TG 16:0_18:0_22:6

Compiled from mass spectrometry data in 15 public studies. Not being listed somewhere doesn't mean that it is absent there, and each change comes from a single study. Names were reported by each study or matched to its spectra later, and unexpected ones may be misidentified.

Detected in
* brain (Mus musculus)  2 studies
* basal ganglia (Mus musculus)  2 studies
* cerebellum (Mus musculus)  2 studies
* cerebral cortex (Mus musculus)  2 studies
* hippocampus (Mus musculus)  2 studies
* hypothalamus (Mus musculus)  2 studies
* medulla (Mus musculus)  2 studies
* midbrain (Mus musculus)  2 studies
* olfactory bulb (Mus musculus)  2 studies
* pons (Mus musculus)  2 studies
* thalamus (Mus musculus)  2 studies
* HCT116 spheroids (Homo sapiens)  1 study
* HT-29 spheroids (Homo sapiens)  1 study
* U2OS cells (Homo sapiens)  1 study
* white adipose tissue (Homo sapiens)  1 study
* adrenal gland (Mus musculus)  1 study
* brown adipose tissue (Mus musculus)  1 study
* eye (Mus musculus)  1 study
* kidney (Mus musculus)  1 study
* adipose tissue (Mus musculus)  1 study
* blood plasma (Mus musculus)  1 study
* heart (Mus musculus)  1 study
* mPDAC1 cells (Mus musculus)  1 study
* pancreatic tumor cancer cells (Mus musculus)  1 study
* pancreatic cancer cells (Mus musculus)  1 study
* liver (Mus musculus)  1 study
* blood serum (Rattus norvegicus)  1 study
* hippocampus (Rattus norvegicus)  1 study
* gastrocnemius muscle (Rattus norvegicus)  1 study
* heart (Rattus norvegicus)  1 study
* kidney (Rattus norvegicus)  1 study

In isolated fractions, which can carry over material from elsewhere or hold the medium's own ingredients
* heart, mitochondria (Mus musculus)  1 study
* blood plasma, lipoprotein fractions (Mus musculus)  1 study

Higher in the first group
* mFOLFIRINOX for 24 h vs vehicle, in human MiaPaCa-2 pancreatic cancer cells: 5.9-fold (n=3)
* dimerizer (8 h) vs untreated, in human U2OS osteosarcoma cells expressing Dmr-PERK: 2.3-fold (n=3)
* dimerizer (24 h) vs untreated, in human U2OS osteosarcoma cells expressing Dmr-PERK: 4.5-fold (n=3)

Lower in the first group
* Fads2 knockout vs wild type, in brown adipose tissue of 8-10 week old male C57BL/6J mice: 4.1-fold (n=3)
* lipid-depleted vs lipid-replete serum, in RPMI, in KrasG12D; Trp53-null mouse pancreatic ductal adenocarcinoma cells (mPDAC1) cultured in RPMI-1640: 4.4-fold (n=3)
* lipid-depleted vs lipid-replete serum, in TIFM, in KrasG12D; Trp53-null mouse pancreatic ductal adenocarcinoma cells (mPDAC1) cultured in TIFM: 12-fold (n=3)
* lipid-depleted vs lipid-replete serum, in TIFM + arginine, in KrasG12D; Trp53-null mouse pancreatic ductal adenocarcinoma cells (mPDAC1) cultured in TIFM supplemented with 1.149 mM arginine: 3.8-fold (n=3)